== Cell-surface glycoproteins of the human BEL-1 B-cell leukaemia line (rows 1–231 of 2311) ==

Surface glycoproteins of live BEL-1 B-cell acute lymphoblastic leukaemia cells were labelled through periodate oxidation and biocytin hydrazide coupling. They were then captured on neutravidin beads and identified by label-free mass spectrometry after on-bead trypsin digestion. The aim was to map the surface proteome of B-ALL lines in a search for immunotherapy targets such as CD72.

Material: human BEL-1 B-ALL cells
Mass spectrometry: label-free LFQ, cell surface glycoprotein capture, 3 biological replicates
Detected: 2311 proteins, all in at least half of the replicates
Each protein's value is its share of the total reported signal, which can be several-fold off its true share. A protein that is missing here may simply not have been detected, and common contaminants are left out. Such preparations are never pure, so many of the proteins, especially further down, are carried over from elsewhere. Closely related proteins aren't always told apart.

PTPRC Receptor-type tyrosine-protein phosphatase C — 7.8%
TUBA1B Tubulin alpha-1B chain — 3.1%
ACTG1 Actin, cytoplasmic 2 — 3%
TUBB4B Tubulin beta-4B chain — 2.4%
ATP1B3 Sodium/potassium-transporting ATPase subunit beta-3 — 2.4%
BSG Basigin — 1.8%
SPN Leukosialin — 1.7%
TFRC Transferrin receptor protein 1 — 1.5%
SLC3A2 Amino acid transporter heavy chain SLC3A2 — 1.5%
PRKDC DNA-dependent protein kinase catalytic subunit — 1.2%
TUBB Tubulin beta chain — 0.9%
H4C1 Histone H4 — 0.87%
RPL4 Large ribosomal subunit protein uL4 — 0.78%
ICAM2 Intercellular adhesion molecule 2 — 0.75%
VIM Vimentin — 0.73%
RPS3 Small ribosomal subunit protein uS3 — 0.72%
SLC25A6 ADP/ATP translocase 3 — 0.7%
HNRNPU Heterogeneous nuclear ribonucleoprotein U — 0.7%
ATP1A1 Sodium/potassium-transporting ATPase subunit alpha-1 — 0.69%
FLT3 Receptor-type tyrosine-protein kinase FLT3 — 0.65%
EEF1A1/EEF1A1P5 Elongation factor 1-alpha 1 — 0.64%
RPS9 Small ribosomal subunit protein uS4 — 0.64%
PLXNB2 Plexin-B2 — 0.55%
PKM Pyruvate kinase PKM — 0.55%
RPS11 Small ribosomal subunit protein uS17 — 0.54%
ATP5F1A ATP synthase F(1) complex subunit alpha, mitochondrial — 0.54%
RAN GTP-binding nuclear protein Ran — 0.48%
CD47 Leukocyte surface antigen CD47 — 0.45%
HLA-A HLA class I histocompatibility antigen, A alpha chain — 0.45%
HSP90AB1 Heat shock protein HSP 90-beta — 0.43%
MCAM Cell surface glycoprotein MUC18 — 0.42%
SLC25A5 ADP/ATP translocase 2 — 0.42%
TOP2B DNA topoisomerase 2-beta — 0.41%
ATP11C Phospholipid-transporting ATPase IG — 0.4%
RPL7 Large ribosomal subunit protein uL30 — 0.4%
PTK7 Inactive tyrosine-protein kinase 7 — 0.39%
ITGB1 Integrin beta-1 — 0.39%
SLC4A7 Sodium bicarbonate cotransporter 3 — 0.39%
SLC1A5 Neutral amino acid transporter B(0) — 0.38%
RPS2 Small ribosomal subunit protein uS5 — 0.37%
MCM7 DNA replication licensing factor MCM7 — 0.37%
RPL10 Large ribosomal subunit protein uL16 — 0.36%
HSPB1 Heat shock protein beta-1 — 0.36%
MYH9 Myosin-9 — 0.35%
CD38 ADP-ribosyl cyclase/cyclic ADP-ribose hydrolase 1 — 0.35%
ITGA5 Integrin alpha-5 — 0.34%
SLC44A2 Choline transporter-like protein 2 — 0.34%
RPS23 Small ribosomal subunit protein uS12 — 0.33%
SLC7A5 Large neutral amino acids transporter small subunit 1 — 0.33%
TUFM Elongation factor Tu, mitochondrial — 0.33%
IGF1R Insulin-like growth factor 1 receptor — 0.33%
INSR Insulin receptor — 0.32%
PROM1 Prominin-1 — 0.31%
RPL13 Large ribosomal subunit protein eL13 — 0.31%
RPS3A Small ribosomal subunit protein eS1 — 0.3%
PTPRA Receptor-type tyrosine-protein phosphatase alpha — 0.3%
SLC12A2 Solute carrier family 12 member 2 — 0.3%
RPL28 Large ribosomal subunit protein eL28 — 0.28%
SLC12A7 Solute carrier family 12 member 7 — 0.28%
PCCA Propionyl-CoA carboxylase alpha chain, mitochondrial — 0.28%
ENO1 Alpha-enolase — 0.28%
EMB Embigin — 0.27%
RPN1 Dolichyl-diphosphooligosaccharide--protein glycosyltransferase subunit 1 — 0.27%
PCCB Propionyl-CoA carboxylase beta chain, mitochondrial — 0.26%
PARP1 Poly [ADP-ribose] polymerase 1 — 0.26%
ADGRE5 Adhesion G protein-coupled receptor E5 — 0.25%
NPTN Neuroplastin — 0.25%
RPL17 Large ribosomal subunit protein uL22 — 0.25%
GAPDH Glyceraldehyde-3-phosphate dehydrogenase — 0.24%
UQCRC2 Cytochrome b-c1 complex subunit 2, mitochondrial — 0.24%
ABCC4 ATP-binding cassette sub-family C member 4 — 0.23%
PIEZO1 Piezo-type mechanosensitive ion channel component 1 — 0.23%
RPL18 Large ribosomal subunit protein eL18 — 0.23%
HSPA8 Heat shock cognate 71 kDa protein — 0.23%
HSP90B1 Endoplasmin — 0.23%
RPL23 Large ribosomal subunit protein uL14 — 0.23%
CD22 B-cell receptor CD22 — 0.22%
HLA-DRB1 HLA class II histocompatibility antigen, DRB1 beta chain — 0.22%
CNNM3 Metal transporter CNNM3 — 0.22%
ITGA4 Integrin alpha-4 — 0.22%
RPL37A Large ribosomal subunit protein eL43 — 0.22%
SLC29A1 Equilibrative nucleoside transporter 1 — 0.22%
ALCAM CD166 antigen — 0.22%
DYNC1H1 Cytoplasmic dynein 1 heavy chain 1 — 0.22%
LNPEP Leucyl-cystinyl aminopeptidase — 0.22%
H2BC14/H2BC15/H2BC9/… Histone H2B type 1-M — 0.21%
RPL26 Large ribosomal subunit protein uL24 — 0.21%
RPL18A Large ribosomal subunit protein eL20 — 0.21%
RPS16 Small ribosomal subunit protein uS9 — 0.21%
GLUD1/GLUD2 Glutamate dehydrogenase 1, mitochondrial — 0.21%
HSPD1 60 kDa heat shock protein, mitochondrial — 0.21%
CD19 B-lymphocyte antigen CD19 — 0.21%
SLC1A4 Neutral amino acid transporter A — 0.21%
IGSF8 Immunoglobulin superfamily member 8 — 0.2%
H3C15 Histone H3.2 — 0.2%
CD48 CD48 antigen — 0.2%
PRDX1 Peroxiredoxin-1 — 0.19%
RAC2 Ras-related C3 botulinum toxin substrate 2 — 0.19%
RPL11 Large ribosomal subunit protein uL5 — 0.19%
RPL21 Large ribosomal subunit protein eL21 — 0.19%
F11R Junctional adhesion molecule A — 0.19%
ICAM3 Intercellular adhesion molecule 3 — 0.19%
PDIA3 Protein disulfide-isomerase A3 — 0.18%
MCM6 DNA replication licensing factor MCM6 — 0.18%
HLA-DRA HLA class II histocompatibility antigen, DR alpha chain — 0.18%
ATP5F1B ATP synthase F(1) complex subunit beta, mitochondrial — 0.18%
SLC4A2 Anion exchange protein 2 — 0.18%
PHGDH D-3-phosphoglycerate dehydrogenase — 0.18%
RPL35A Large ribosomal subunit protein eL33 — 0.18%
ADAM10 Disintegrin and metalloproteinase domain-containing protein 10 — 0.18%
BST2 Bone marrow stromal antigen 2 — 0.16%
RPS14 Small ribosomal subunit protein uS11 — 0.16%
ABCC1 Multidrug resistance-associated protein 1 — 0.16%
HLA-B HLA class I histocompatibility antigen, B alpha chain — 0.16%
CTBP1 C-terminal-binding protein 1 — 0.16%
IDH2 Isocitrate dehydrogenase [NADP], mitochondrial — 0.16%
CXCR4 C-X-C chemokine receptor type 4 — 0.16%
RPL3 Large ribosomal subunit protein uL3 — 0.16%
FAM234A Protein FAM234A — 0.16%
MCM4 DNA replication licensing factor MCM4 — 0.15%
RPL13A Large ribosomal subunit protein uL13 — 0.15%
RPS27A/UBB/UBC Ubiquitin-ribosomal protein eS31 fusion protein — 0.15%
FBL rRNA 2'-O-methyltransferase fibrillarin — 0.15%
SMARCA5 SWI/SNF-related matrix-associated actin-dependent regulator of chromatin subfamily A member 5 — 0.15%
RPS8 Small ribosomal subunit protein eS8 — 0.14%
CDK1 Cyclin-dependent kinase 1 — 0.14%
LRRC8D Volume-regulated anion channel subunit LRRC8D — 0.14%
RPS27 Small ribosomal subunit protein eS27 — 0.14%
SCARB1 Scavenger receptor class B member 1 — 0.14%
PHB1 Prohibitin 1 — 0.14%
NOP56 Nucleolar protein 56 — 0.13%
RACK1 Small ribosomal subunit protein RACK1 — 0.13%
ANXA6 Annexin A6 — 0.13%
HNRNPH1 Heterogeneous nuclear ribonucleoprotein H — 0.13%
GANAB Neutral alpha-glucosidase AB — 0.13%
CD70 CD70 antigen — 0.13%
HNRNPM Heterogeneous nuclear ribonucleoprotein M — 0.13%
NUMA1 Nuclear mitotic apparatus protein 1 — 0.12%
HSP90AA1 Heat shock protein HSP 90-alpha — 0.12%
LRRC8C Volume-regulated anion channel subunit LRRC8C — 0.12%
HSPA5 Endoplasmic reticulum chaperone BiP — 0.12%
DDX39A ATP-dependent RNA helicase DDX39A — 0.12%
RPS15A Small ribosomal subunit protein uS8 — 0.12%
PFKL ATP-dependent 6-phosphofructokinase, liver type — 0.12%
PLXNC1 Plexin-C1 — 0.12%
HADHB Trifunctional enzyme subunit beta, mitochondrial — 0.12%
RPS6 Small ribosomal subunit protein eS6 — 0.12%
CD53 Leukocyte surface antigen CD53 — 0.12%
LRRC8A Volume-regulated anion channel subunit LRRC8A — 0.12%
CANX Calnexin — 0.12%
CD84 SLAM family member 5 — 0.12%
TMEM30A Cell cycle control protein 50A — 0.11%
LILRB1 Leukocyte immunoglobulin-like receptor subfamily B member 1 — 0.11%
PHB2 Prohibitin-2 — 0.11%
RPL24 Large ribosomal subunit protein eL24 — 0.11%
LBR Delta(14)-sterol reductase LBR — 0.11%
RPL27A Large ribosomal subunit protein uL15 — 0.11%
PLXND1 Plexin-D1 — 0.11%
B2M Beta-2-microglobulin — 0.11%
RPLP2 Large ribosomal subunit protein P2 — 0.11%
RPL32 Large ribosomal subunit protein eL32 — 0.11%
EVI2B Protein EVI2B — 0.11%
IMMT MICOS complex subunit MIC60 — 0.1%
CD72 B-cell differentiation antigen CD72 — 0.1%
IARS1 Isoleucine--tRNA ligase, cytoplasmic — 0.1%
RPS7 Small ribosomal subunit protein eS7 — 0.1%
RPS26/RPS26P11 Small ribosomal subunit protein eS26 — 0.1%
CAND1 Cullin-associated NEDD8-dissociated protein 1 — 0.1%
RPLP0/RPLP0P6 Large ribosomal subunit protein uL10 — 0.098%
RPL38 Large ribosomal subunit protein eL38 — 0.098%
NAT10 RNA cytidine acetyltransferase — 0.097%
MKI67 Proliferation marker protein Ki-67 — 0.096%
RAB1B Ras-related protein Rab-1B — 0.095%
DAG1 Dystroglycan 1 — 0.095%
RPN2 Dolichyl-diphosphooligosaccharide--protein glycosyltransferase subunit 2 — 0.095%
NEGR1 Neuronal growth regulator 1 — 0.094%
CLTC Clathrin heavy chain 1 — 0.093%
SLC25A3 Solute carrier family 25 member 3 — 0.093%
RPL9 Large ribosomal subunit protein uL6 — 0.093%
BMPR2 Bone morphogenetic protein receptor type-2 — 0.092%
GNAI2 Guanine nucleotide-binding protein G(i) subunit alpha-2 — 0.092%
CD74 HLA class II histocompatibility antigen gamma chain — 0.092%
PRPF8 Pre-mRNA-processing-splicing factor 8 — 0.092%
SF3B1 Splicing factor 3B subunit 1 — 0.09%
LMNB1 Lamin-B1 — 0.089%
EPRS1 Bifunctional glutamate/proline--tRNA ligase — 0.088%
LGALS9 Galectin-9 — 0.088%
H2AC20/H2AC18/H2AC14/… Histone H2A type 2-C — 0.086%
NPM1 Nucleophosmin — 0.086%
LRPPRC Leucine-rich PPR motif-containing protein, mitochondrial — 0.085%
PPP1CA Serine/threonine-protein phosphatase PP1-alpha catalytic subunit — 0.083%
PFKP ATP-dependent 6-phosphofructokinase, platelet type — 0.083%
SLC39A14 Metal cation symporter ZIP14 — 0.083%
SYPL1 Synaptophysin-like protein 1 — 0.083%
CAD Multifunctional protein CAD — 0.082%
ATAD3A ATPase family AAA domain-containing protein 3A — 0.082%
ANO6 Anoctamin-6 — 0.082%
RPL7A Large ribosomal subunit protein eL8 — 0.082%
ICAM1 Intercellular adhesion molecule 1 — 0.082%
XPO1 Exportin-1 — 0.081%
RPS20 Small ribosomal subunit protein uS10 — 0.081%
DARS1 Aspartate--tRNA ligase, cytoplasmic — 0.081%
NNT NAD(P) transhydrogenase, mitochondrial — 0.078%
DDX5 Probable ATP-dependent RNA helicase DDX5 — 0.078%
SNRNP200 U5 small nuclear ribonucleoprotein 200 kDa helicase — 0.078%
RPL14 Large ribosomal subunit protein eL14 — 0.077%
TMEM94 Transmembrane protein 94 — 0.077%
DHX9 ATP-dependent RNA helicase A — 0.077%
ZAP70 Tyrosine-protein kinase ZAP-70 — 0.077%
GTF2I General transcription factor II-I — 0.076%
ATP5F1C ATP synthase F(1) complex subunit gamma, mitochondrial — 0.076%
HSPA9 Stress-70 protein, mitochondrial — 0.076%
BAZ1B Tyrosine-protein kinase BAZ1B — 0.075%
LARS1 Leucine--tRNA ligase, cytoplasmic — 0.074%
CHD4 Chromodomain-helicase-DNA-binding protein 4 — 0.073%
SLC43A3 Equilibrative nucleobase transporter 1 — 0.073%
ABCE1 ATP-binding cassette sub-family E member 1 — 0.072%
NCL Nucleolin — 0.072%
MYBBP1A Myb-binding protein 1A — 0.072%
USP34 Ubiquitin carboxyl-terminal hydrolase 34 — 0.07%, found in 2 of 3
HYOU1 Hypoxia up-regulated protein 1 — 0.07%
FCGR2A Low affinity immunoglobulin gamma Fc region receptor II-a — 0.07%
PTK2B Protein-tyrosine kinase 2-beta — 0.07%
VARS1 Valine--tRNA ligase — 0.07%
PPP2CA/PPP2CB Serine/threonine-protein phosphatase 2A catalytic subunit alpha isoform — 0.07%
COPB1 Coatomer subunit beta — 0.07%
MATR3 Matrin-3 — 0.069%
UQCRC1 Cytochrome b-c1 complex subunit 1, mitochondrial — 0.069%
FN1 Fibronectin — 0.068%
IFI16 Gamma-interferon-inducible protein 16 — 0.067%
ELAVL1 ELAV-like protein 1 — 0.067%

CD45 (PTPRC) leads the list; other prominent surface proteins include basigin, leukosialin (CD43), ICAM2, MCAM and the ectoenzyme CD38. The receptor kinase FLT3 is also prominent. Tubulins, actin, histones and ribosomal proteins reflect intracellular carry-over that is common in this enrichment.